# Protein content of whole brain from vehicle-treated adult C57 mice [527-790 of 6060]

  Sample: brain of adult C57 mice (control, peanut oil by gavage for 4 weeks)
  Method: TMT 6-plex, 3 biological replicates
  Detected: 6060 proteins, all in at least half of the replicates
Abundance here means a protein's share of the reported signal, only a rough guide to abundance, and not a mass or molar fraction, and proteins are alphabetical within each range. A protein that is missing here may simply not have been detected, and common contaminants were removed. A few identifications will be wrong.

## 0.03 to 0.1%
Abcb7 (Iron-sulfur clusters transporter ABCB7, mitochondrial); Abr (Active breakpoint cluster region-related protein); Acaa2 (3-ketoacyl-CoA thiolase, mitochondrial); Acaca (Acetyl-CoA carboxylase 1); Acadl (Long-chain specific acyl-CoA dehydrogenase, mitochondrial); Acsf2 (Medium-chain acyl-CoA ligase ACSF2, mitochondrial); Acsl1 (Long-chain-fatty-acid--CoA ligase 1); Adcy9 (Adenylate cyclase type 9); Adgrl3 (Adhesion G protein-coupled receptor L3); Adh5 (Alcohol dehydrogenase class-3); Afg3l2 (Mitochondrial inner membrane m-AAA protease component AFG3L2); Agap2 (Arf-GAP with GTPase, ANK repeat and PH domain-containing protein 2); Ahcy (Adenosylhomocysteinase); Ak1 (Adenylate kinase isoenzyme 1); Aldh5a1 (Succinate-semialdehyde dehydrogenase, mitochondrial); Ampd2 (AMP deaminase 2); Ank1 (Ankyrin-1); Anks1b (Ankyrin repeat and sterile alpha motif domain-containing protein 1B); Anxa7 (Annexin A7); Ap1g1 (AP-1 complex subunit gamma-1); Apoe (Apolipoprotein E); App (Amyloid-beta precursor protein); Arfgef2 (Brefeldin A-inhibited guanine nucleotide-exchange protein 2); Arfgef3 (Brefeldin A-inhibited guanine nucleotide-exchange protein 3); Arhgef2 (Rho guanine nucleotide exchange factor 2); Asrgl1 (Isoaspartyl peptidase/L-asparaginase); Atic (Bifunctional purine biosynthesis protein ATIC); Atp5if1 (ATPase inhibitor, mitochondrial); Atp5po (ATP synthase peripheral stalk subunit OSCP, mitochondrial).
Atp6v1d (V-type proton ATPase subunit D); Atp6v1e1/Atp6v1e2 (V-type proton ATPase subunit E 1); Bcas1 (Breast carcinoma-amplified sequence 1 homolog); Bdh1 (D-beta-hydroxybutyrate dehydrogenase, mitochondrial); Blmh (Bleomycin hydrolase); Cab39 (Calcium-binding protein 39); Cadm2 (Cell adhesion molecule 2); Camk1d (Calcium/calmodulin-dependent protein kinase type 1D); Camk2g (Calcium/calmodulin-dependent protein kinase type II subunit gamma); Camsap2 (Calmodulin-regulated spectrin-associated protein 2); Capn2 (Calpain-2 catalytic subunit); Capza2 (F-actin-capping protein subunit alpha-2); Capzb (F-actin-capping protein subunit beta); Ccar2 (Cell cycle and apoptosis regulator protein 2); Cct3 (T-complex protein 1 subunit gamma); Cdc37 (Hsp90 co-chaperone Cdc37); Ckap4 (Cytoskeleton-associated protein 4); Clasp1 (CLIP-associating protein 1); Cnksr2 (Connector enhancer of kinase suppressor of ras 2); Cntn2 (Contactin-2); Cntnap2 (Contactin-associated protein-like 2); Copa (Coatomer subunit alpha); Copb2 (Coatomer subunit beta'); Cops3 (COP9 signalosome complex subunit 3); Cops4 (COP9 signalosome complex subunit 4); Cox6c (Cytochrome c oxidase subunit 6C); Crym (Ketimine reductase mu-crystallin); Cttnbp2 (Cortactin-binding protein 2); Cul2 (Cullin-2).
Cycs (Cytochrome c, somatic); Cyrib (CYFIP-related Rac1 interactor B); Dbnl (Drebrin-like protein); Dclk1 (Serine/threonine-protein kinase DCLK1); Ddx39b/Ddx39a (Spliceosome RNA helicase Ddx39b); Dip2b (Disco-interacting protein 2 homolog B); Dld (Dihydrolipoyl dehydrogenase, mitochondrial); Dlst (Dihydrolipoyllysine-residue succinyltransferase component of 2-oxoglutarate dehydrogenase complex, mitochondrial); Dmtn (Dematin); Dnajc7 (DnaJ homolog subfamily C member 7); Dpysl5 (Dihydropyrimidinase-related protein 5); Dync1li1 (Cytoplasmic dynein 1 light intermediate chain 1); Dynll1 (Dynein light chain 1, cytoplasmic); Eef1g (Elongation factor 1-gamma); Eif2s1 (Eukaryotic translation initiation factor 2 subunit 1); Eif3c (Eukaryotic translation initiation factor 3 subunit C); Eif4b (Eukaryotic translation initiation factor 4B); Eif4g3 (Eukaryotic translation initiation factor 4 gamma 3); Eif4h (Eukaryotic translation initiation factor 4H); Epha4 (Ephrin type-A receptor 4); Erc1 (ELKS/Rab6-interacting/CAST family member 1); Ermn (Ermin); Esd (S-formylglutathione hydrolase); Etfb (Electron transfer flavoprotein subunit beta); Flnb (Filamin-B); Fnbp1 (Formin-binding protein 1); Fus (RNA-binding protein FUS); Gabbr1 (Gamma-aminobutyric acid type B receptor subunit 1); Glg1 (Golgi apparatus protein 1).
Glo1 (Lactoylglutathione lyase); Glod4 (Glyoxalase domain-containing protein 4); Gmps (GMP synthase [glutamine-hydrolyzing]); Gnai2 (Guanine nucleotide-binding protein G(i) subunit alpha-2); Gnaz (Guanine nucleotide-binding protein G(z) subunit alpha); Gpr158 (Metabotropic glycine receptor); Gria1 (Glutamate receptor 1); Grin1 (Glutamate receptor ionotropic, NMDA 1); Grin2b (Glutamate receptor ionotropic, NMDA 2B); Gsn (Gelsolin); Gucy1b1 (Guanylate cyclase soluble subunit beta-1); Hdlbp (Vigilin); Hibch (3-hydroxyisobutyryl-CoA hydrolase, mitochondrial); Hmgcl (Hydroxymethylglutaryl-CoA lyase, mitochondrial); Hnrnpc (Heterogeneous nuclear ribonucleoproteins C1/C2); Homer1 (Homer protein homolog 1); Hook3 (Protein Hook homolog 3); Hpx (Hemopexin); Hspa1a/Hspa1b (Heat shock 70 kDa protein 1A); Hspe1 (10 kDa heat shock protein, mitochondrial); Iars1 (Isoleucine--tRNA ligase, cytoplasmic); Iars2 (Isoleucine--tRNA ligase, mitochondrial); Idh2 (Isocitrate dehydrogenase [NADP], mitochondrial); Impa1 (Inositol monophosphatase 1); Ipo5 (Importin-5); Kalrn (Kalirin); Kars1 (Lysine--tRNA ligase); Kiaa0513 (Uncharacterized protein KIAA0513); Ktn1 (Kinectin).
Lamb2 (Laminin subunit beta-2); Lancl2 (LanC-like protein 2); Lap3 (Cytosol aminopeptidase); Lars1 (Leucine--tRNA ligase, cytoplasmic); Lgi1 (Leucine-rich glioma-inactivated protein 1); Luzp1 (Leucine zipper protein 1); Maob (Amine oxidase [flavin-containing] B); Map2k4 (Dual specificity mitogen-activated protein kinase kinase 4); Map7d2 (MAP7 domain-containing protein 2); Mapk1 (Mitogen-activated protein kinase 1); Mapre3 (Microtubule-associated protein RP/EB family member 3); Mark2 (Serine/threonine-protein kinase MARK2); Me1 (NADP-dependent malic enzyme); Mecp2 (Methyl-CpG-binding protein 2); Mog (Myelin-oligodendrocyte glycoprotein); Mtarc2 (Mitochondrial amidoxime reducing component 2); Mtco2 (Cytochrome c oxidase subunit 2); Mthfd1 (C-1-tetrahydrofolate synthase, cytoplasmic); Mycbp2 (E3 ubiquitin-protein ligase MYCBP2); Myh11 (Myosin-11); Myo1d (Unconventional myosin-Id); Myo6 (Unconventional myosin-VI); Napa (Alpha-soluble NSF attachment protein); Napg (Gamma-soluble NSF attachment protein); Ncan (Neurocan core protein); Ndufa9 (NADH dehydrogenase [ubiquinone] 1 alpha subcomplex subunit 9, mitochondrial); Ndufs8 (NADH dehydrogenase [ubiquinone] iron-sulfur protein 8, mitochondrial); Nebl (LIM zinc-binding domain-containing Nebulette); Nf1 (Neurofibromin).
Ngef (Ephexin-1); Nipsnap2 (Protein NipSnap homolog 2); Nme1 (Nucleoside diphosphate kinase A); Nono (Non-POU domain-containing octamer-binding protein); Nos1 (Nitric oxide synthase 1); Nptx1 (Neuronal pentraxin-1); Nrxn1 (Neurexin-1); Nrxn3 (Neurexin-3); Ola1 (Obg-like ATPase 1); P4hb (Protein disulfide-isomerase); Pacs1 (Phosphofurin acidic cluster sorting protein 1); Pafah1b1 (Platelet-activating factor acetylhydrolase IB subunit beta); Paics (Bifunctional phosphoribosylaminoimidazole carboxylase/phosphoribosylaminoimidazole succinocarboxamide synthetase); Pals2 (Protein PALS2); Pcbp1 (Poly(rC)-binding protein 1); Pde1b (Dual specificity calcium/calmodulin-dependent 3',5'-cyclic nucleotide phosphodiesterase 1B); Pdhx (Pyruvate dehydrogenase protein X component, mitochondrial); Pdia4 (Protein disulfide-isomerase A4); Pdia6 (Protein disulfide-isomerase A6); Pgd (6-phosphogluconate dehydrogenase, decarboxylating); Phactr1 (Phosphatase and actin regulator 1); Phb1 (Prohibitin 1); Phf24 (PHD finger protein 24); Pkp4 (Plakophilin-4); Plcg1 (1-phosphatidylinositol 4,5-bisphosphate phosphodiesterase gamma-1); Plcl1 (Inactive phospholipase C-like protein 1); Plcl2 (Inactive phospholipase C-like protein 2); Plxna1 (Plexin-A1); Por (NADPH--cytochrome P450 reductase).
Ppa1 (Inorganic pyrophosphatase); Ppid (Peptidyl-prolyl cis-trans isomerase D); Ppp1r21 (Protein phosphatase 1 regulatory subunit 21); Prdx2 (Peroxiredoxin-2); Prdx5 (Peroxiredoxin-5, mitochondrial); Prkar2a (cAMP-dependent protein kinase type II-alpha regulatory subunit); Prkar2b (cAMP-dependent protein kinase type II-beta regulatory subunit); Prps1 (Ribose-phosphate pyrophosphokinase 1); Psap (Prosaposin); Psat1 (Phosphoserine aminotransferase); Psma6 (Proteasome subunit alpha type-6); Psmc4 (26S proteasome regulatory subunit 6B); Psmc5 (26S proteasome regulatory subunit 8); Ptk2 (Focal adhesion kinase 1); Ptprn2 (Receptor-type tyrosine-protein phosphatase N2); Ptprs (Receptor-type tyrosine-protein phosphatase S); Qdpr (Dihydropteridine reductase); Rab10 (Ras-related protein Rab-10); Rab18 (Ras-related protein Rab-18); Rab2a (Ras-related protein Rab-2A); Rab3gap1 (Rab3 GTPase-activating protein catalytic subunit); Rab3gap2 (Rab3 GTPase-activating protein non-catalytic subunit); Rab7a (Ras-related protein Rab-7a); Rabggta (Geranylgeranyl transferase type-2 subunit alpha); Rac1/Rac2 (Ras-related C3 botulinum toxin substrate 1); Ranbp2 (E3 SUMO-protein ligase RanBP2); Rap1a (Ras-related protein Rap-1A); Rap1gap (Rap1 GTPase-activating protein 1); Rapgef4 (Rap guanine nucleotide exchange factor 4).
Rdx (Radixin); Rgs7 (Regulator of G-protein signaling 7); Rims1 (Regulating synaptic membrane exocytosis protein 1); Rnh1 (Ribonuclease inhibitor); Rpl4 (Large ribosomal subunit protein uL4); Rpn1 (Dolichyl-diphosphooligosaccharide--protein glycosyltransferase subunit 1); Rpsa (Small ribosomal subunit protein uS2); Sacm1l (Phosphatidylinositol-3-phosphatase SAC1); Safb (Scaffold attachment factor B1); Samm50 (Sorting and assembly machinery component 50 homolog); Sars1 (Serine--tRNA ligase, cytoplasmic); Sart3 (Spliceosome associated factor 3, U4/U6 recycling protein); Scg2 (Secretogranin-2); Sec31a (Protein transport protein Sec31A); Septin8 (Septin-8); Septin9 (Septin-9); Sf3b1 (Splicing factor 3B subunit 1); Sh3glb2 (Endophilin-B2); Shank2 (SH3 and multiple ankyrin repeat domains protein 2); Slc12a2 (Solute carrier family 12 member 2); Slc17a7 (Vesicular glutamate transporter 1); Slc6a11 (Sodium- and chloride-dependent GABA transporter 3); Snap47 (Synaptosomal-associated protein 47); Snd1 (Staphylococcal nuclease domain-containing protein 1); Snrnp200 (U5 small nuclear ribonucleoprotein 200 kDa helicase); Snx1 (Sorting nexin-1); Sod1 (Superoxide dismutase [Cu-Zn]); Sorbs1 (Sorbin and SH3 domain-containing protein 1); Srsf1 (Serine/arginine-rich splicing factor 1).
St13 (Hsc70-interacting protein); Strn (Striatin); Stxbp5 (Syntaxin-binding protein 5); Suclg2 (Succinate--CoA ligase [GDP-forming] subunit beta, mitochondrial); Syncrip (Heterogeneous nuclear ribonucleoprotein Q); Synrg (Synergin gamma); Tacc1 (Transforming acidic coiled-coil-containing protein 1); Tbc1d24 (TBC1 domain family member 24); Tenm4 (Teneurin-4); Tjp1 (Tight junction protein 1); Tnks1bp1 (182 kDa tankyrase-1-binding protein); Tpt1 (Translationally-controlled tumor protein); Trim2 (Tripartite motif-containing protein 2); Tuba4a (Tubulin alpha-4A chain); Ube2v2 (Ubiquitin-conjugating enzyme E2 variant 2); Ube3a (Ubiquitin-protein ligase E3A); Ubxn6 (UBX domain-containing protein 6); Upf1 (Regulator of nonsense transcripts 1); Uqcrb (Cytochrome b-c1 complex subunit 7); Uqcrc2 (Cytochrome b-c1 complex subunit 2, mitochondrial); Uqcrfs1 (Cytochrome b-c1 complex subunit Rieske, mitochondrial); Usp7 (Ubiquitin carboxyl-terminal hydrolase 7); Vapb (Vesicle-associated membrane protein-associated protein B); Vars1 (Valine--tRNA ligase); Vcan (Versican core protein); Vdac3 (Non-selective voltage-gated ion channel VDAC3); Vps13a (Intermembrane lipid transfer protein VPS13A); Wdfy3 (WD repeat and FYVE domain-containing protein 3); Wdr47 (WD repeat-containing protein 47).
Wnk2 (Serine/threonine-protein kinase WNK2); Xpo1 (Exportin-1); Xpo7 (Exportin-7).